## tRNA pseudouridine synthase B (truB) in Staphylococcus aureus

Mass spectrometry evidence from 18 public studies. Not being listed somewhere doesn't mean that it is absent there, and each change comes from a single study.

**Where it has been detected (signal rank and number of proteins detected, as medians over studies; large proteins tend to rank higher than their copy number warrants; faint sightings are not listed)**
- cultured cells — no. 710 of 1400 (17 studies, middle half 560 to 810)

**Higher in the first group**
- 16 h vs 3 h of growth, in cells of Staphylococcus aureus USA300 LAC grown in TSB: 2.5-fold (n=4)
- growth on bovine serum vs growth on BHI, in Staphylococcus aureus JE2 (MRSA) cultures grown on agar: 1.5-fold (n=5)
- growth in milk vs growth on BHI, in Staphylococcus aureus JE2 (MRSA) cultures grown on agar: 2.8-fold (n=5)
- growth in milk vs growth on bovine serum, in Staphylococcus aureus JE2 (MRSA) cultures grown on agar: 1.9-fold (n=5)

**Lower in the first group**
- nanopillar surface NW-850-5 vs smooth titanium control surface, in Staphylococcus aureus Newman cells recovered from titanium discs after 24 h: 1.6-fold (n=3)
- monensin-resistant mutant 2 vs susceptible parent strain, in Staphylococcus aureus USA300 JE2 strains grown in Mueller-Hinton broth: 1.7-fold (n=2)
- monensin-resistant mutant 4 vs susceptible parent strain, in Staphylococcus aureus USA300 JE2 strains grown in Mueller-Hinton broth: 1.6-fold (n=2)

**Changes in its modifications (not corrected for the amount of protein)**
- Y120 phosphorylation (Q2G2Q3): stp deletion vs wild type, in Staphylococcus aureus cultures exposed to acidic DMEM: 2.1-fold lower (n=4)